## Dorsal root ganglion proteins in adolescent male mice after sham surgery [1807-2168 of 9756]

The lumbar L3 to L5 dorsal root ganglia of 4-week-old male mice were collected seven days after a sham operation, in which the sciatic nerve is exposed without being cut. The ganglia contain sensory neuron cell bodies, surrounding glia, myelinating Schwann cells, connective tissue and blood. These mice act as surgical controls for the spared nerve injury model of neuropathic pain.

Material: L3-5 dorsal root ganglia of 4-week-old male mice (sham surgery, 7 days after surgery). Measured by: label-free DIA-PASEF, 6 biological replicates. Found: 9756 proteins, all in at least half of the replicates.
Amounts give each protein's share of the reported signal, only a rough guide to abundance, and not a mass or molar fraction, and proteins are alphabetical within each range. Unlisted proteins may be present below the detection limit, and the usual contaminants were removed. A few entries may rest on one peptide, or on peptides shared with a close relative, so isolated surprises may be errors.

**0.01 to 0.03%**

• Abcb1a/Abcb1b
• Abhd16a
• Acad9
• Acbd3
• Acin1
• Acsl1
• Agfg1
• Aip
• Akt1/Akt2/Akt3
• Aldh3a1/Aldh3a2
• Aldh4a1
• Ankrd17
• Ap1g1
• Ap3s1
• Arf6
• Arhgap1
• Arl3
• Arrb1
• Asph
• Aspn
• Atp6v1d
• Bax
• C9
• Cc2d2a
• Cept1
• Clptm1
• Cluh
• Cntn1
• Col6a5
• Copg2
• Cops8
• Cpne2
• Crip1
• Cul3
• Cyria/Cyrib
• Cyrib
• Dad1
• Dgki
• Dnajc3
• Dnajc5
• Dpp7
• Efhd2
• Eftud2
• Eif4g2
• Elmo2
• F13a1
• Fads2
• Fam98b
• Farp1
• Fmnl2
• Fnbp1
• Fnta
• Fundc2
• Fyn/Yes1
• Gabarap/Gabarapl1/Gabarapl2
• Gas7
• Gk
• Gltp
• Gna13
• Gnpda2
• Golga2
• Gpld1
• Gsta4
• Hdgfl2
• Hnrnpul1
• Hook3
• Hspb8
• Igsf8
• Ipo7
• Itgav
• Itpr1/Itpr2/Itpr3
• Larp1
• Lclat1
• Lgals8
• Lgals9
• Lmf2
• Lnpk
• Lsm2
• Luc7l/Luc7l2
• Lypla2
• Mak16
• Man2a2
• Map1lc3b
• Map4k4/Mink1/Tnik
• Mapk10/Mapk8/Mapk9
• Mat2b
• Mcam
• Mgst1
• Micos13
• Mpp2
• Mtx2
• Mydgf
• Nans
• Nde1/Ndel1
• Ndrg4
• Ndst1
• Ndufb9
• Necap1
• Nek7
• Nrbp2
• Optn
• Otud6b
• Oxr1
• Oxsr1
• P4ha1
• Pcsk1n
• Pcyt1a/Pcyt1b
• Pdcd10
• Pdk3
• Pef1
• Pgrmc2
• Phyhipl
• Plaa
• Plcg2
• Plpbp
• Plscr3
• Pltp
• Plxnb1
• Ppa2
• Ppp1cc
• Ppp1r7
• Ppp2r2a
• Prkg1
• Prune1
• Prune2
• Psmd5
• Psmd8
• Psph
• Ptbp3
• Ptrh2
• Rab8b
• Rbm39
• Rheb
• Rps6ka3
• Rragc/Rragd
• Rras
• Sap130
• Serpinf1
• Sf3a1
• Sgta
• Shmt2
• Slc27a1
• Smad2
• Smarcc2
• Snrpa
• Snrpd1
• Snrpf
• Snx18
• Soga3
• Sorbs2
• Spcs1
• Srp68
• Srrt
• Ssbp1
• Stam/Stam2
• Stat1
• Stim1
• Stk24
• Sumo1
• Sun2
• Svil
• Tbcd
• Thada
• Timm13
• Tmem33
• Tomm40
• Tpd52l2
• Tpm2
• Trio
• Ttc1
• Txndc17
• Ubap2l
• Ube2h
• Ube2j1
• Vamp1/Vamp2/Vamp3
• Vps26a
• Vps26b
• Vps4b
• Wfs1
• Xpnpep1
• Xpnpep2
• Zmym4

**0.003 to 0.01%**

• Abcf2
• Acadsb
• Acp3
• Acsf2
• Acyp1
• Adprh
• Afg3l2
• Agpat3
• Anapc2
• Anp32e
• Ap4m1
• Apeh
• App
• Arap1
• Arfgef1
• Arfgef2
• Asap1
• Atad1
• Atxn2
• Baz1b
• Bclaf1
• Bpnt2
• Brox
• C2cd2
• Cacna2d1
• Cadm1
• Calb1/Calb2
• Capn5
• Cd59a
• Cfb
• Chmp2a
• Cnbp
• Cnih4
• Cntnap1
• Cops6
• Crat
• Crk
• Crot
• Cse1l
• Cspg4
• Ctsa
• Cybc1
• Cyp51a1
• Ddx19a
• Dhrs7
• Diablo
• Diras1
• Edf1
• Efl1
• Eif2b2
• Eif4g3
• Eipr1
• Elovl5
• Emb
• Epm2aip1
• Erc1
• Exoc3
• Fam162a
• Fam98a
• Fgf13
• Fkbp1b
• Fntb
• Gabarapl1
• Gatd1
• Gbe1
• Gdpd1
• Get4
• Glipr2
• Gmps
• Gna14/Gnaq
• Golga4
• Golph3
• Gosr2
• Gpaa1
• Gripap1
• Gtf2i
• Hdgfl3
• Hhatl
• Huwe1
• Itih3
• Itm2b
• Kif2a
• Kpna1/Kpna6
• Kras
• Lims1
• Lrrfip2
• Lss
• Mapk8ip3/Spag9
• Mbnl1/Mbnl2
• Mccc1
• Med15
• Metap1
• Mob4
• Mrps26
• Mrps9
• Mtap
• Mtnd1
• Mtnd5
• Mup1/Mup17/Mup2
• Mybbp1a
• Naa25
• Ncald
• Ncoa5
• Ndufs5
• Nedd4l
• Nfia
• Nipsnap3b
• Nop56
• Nop58
• Npc1
• Nqo2
• Nudt3
• Orm1/Orm2
• Pak2
• Pcyt2
• Pde6d
• Pepd
• Pex14
• Pgam5
• Pgls
• Pin1
• Pls1/Pls3
• Pnpt1
• Ppfia3
• Ppp1r12c
• Ppp1r21
• Prkaa1
• Prmt1
• Prxl2b
• Pycr2
• Rabep1
• Rbm19
• Rbm8a
• Rbp1
• Rbx1
• Rcn2
• Reep1
• Rimkla
• Sardh
• Scarb2
• Sft2d2
• Sh3bgrl2
• Sh3gl2
• Slc25a20
• Smarce1
• Smg5
• Snap47
• Sntb2
• Snu13
• Sord
• Spon1
• Src
• Suclg2
• Tia1/Tial1
• Tial1
• Tjp2
• Tm9sf4
• Tmed3
• Tmf1
• Tmsb10
• Tnpo1
• Tns3
• Toe1
• Top1
• Uba5
• Ube2i
• Ube2z
• Ube3a
• Ubfd1
• Urod
• Usp15/Usp4
• Usp48
• Usp7
• Vps4a/Vps4b
• Vps50
• Vwa8
• Wdr7
• Zdhhc17
• Zfp11
• Zpr1